**3-Hexenedioic acid**

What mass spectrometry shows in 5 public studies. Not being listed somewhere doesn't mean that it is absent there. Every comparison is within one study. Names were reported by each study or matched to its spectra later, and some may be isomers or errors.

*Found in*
- urine (Homo sapiens) | 1 study
- urine (Mus musculus with Anaerostipes sp.) | 1 study
- urine (Mus musculus with Citrobacter portucalensis) | 1 study
- blood serum (Mus musculus) | 1 study

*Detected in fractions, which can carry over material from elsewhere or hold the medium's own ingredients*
- reactor water, culture medium (microbial community) | 1 study

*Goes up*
- human HCT-116 colorectal cancer cells, aqueous-phase metabolite extract; anoxia (0.1% O2) vs normoxia (21% O2): 1.9× (n=10)
- human HCT-116 colorectal cancer cells, aqueous-phase metabolite extract; anoxia (0.1% O2) vs hypoxia (2% O2): 2.1× (n=10)

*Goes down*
- urine of adult male Swiss Webster mice; conventional microbiota vs germ-free: 1.7× (n=3)